**Bos taurus SRSF2 – Serine/arginine-rich splicing factor 2**

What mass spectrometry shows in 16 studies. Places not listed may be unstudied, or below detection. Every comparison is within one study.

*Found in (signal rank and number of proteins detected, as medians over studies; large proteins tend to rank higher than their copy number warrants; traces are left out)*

soft palate epithelial cells (Bos taurus with Foot-and-mouth disease virus)  rank 140 of 2400 (1 study)
myoblasts  rank 220 of 4800 (1 study)
cumulus cells  rank 200 of 2100 (1 study)
peripheral blood lymphocytes  rank 360 of 1900 (1 study)
corpus luteum  rank 420 of 1700 (1 study)
testis  rank 720 of 4400 (1 study)
endometrial epithelial cells  rank 480 of 1700 (1 study)
anterior pituitary  rank 920 of 3800 (1 study)
arcuate nucleus  rank 1300 of 4300 (1 study)
blastocyst  rank 930 of 2200 (2 studies, 550 to 1300)
submandibular gland  rank 1200 of 3100 (1 study)
rumen epithelium  rank 1200 of 3000 (1 study)
kidney  rank 2000 of 5200 (1 study)
granulosa cells  rank 1900 of 4100 (1 study)

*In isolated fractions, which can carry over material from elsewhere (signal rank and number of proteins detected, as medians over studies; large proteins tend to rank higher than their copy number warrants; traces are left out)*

endometrium, decellularized extracellular matrix  rank 180 of 1900 (1 study)
ovarian medulla, decellularized extracellular matrix  rank 190 of 2200 (1 study)
oviduct, decellularized extracellular matrix  rank 300 of 2500 (1 study)
ovarian cortex, decellularized extracellular matrix  rank 290 of 1900 (1 study)

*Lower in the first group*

pregnancy month >7 vs month 1-2 [corpus luteum of German Fleckvieh dairy cows]: 2x (n=8)
conventional differentiation medium vs undifferentiated myoblasts in myoblast medium [primary bovine myoblast lines derived from skeletal muscle and expanded in culture]: 1.6x (n=2)

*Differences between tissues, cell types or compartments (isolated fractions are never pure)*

ovarian cortex vs ovarian medulla [Bos taurus decellularized extracellular matrix]: 1.5x lower (n=10)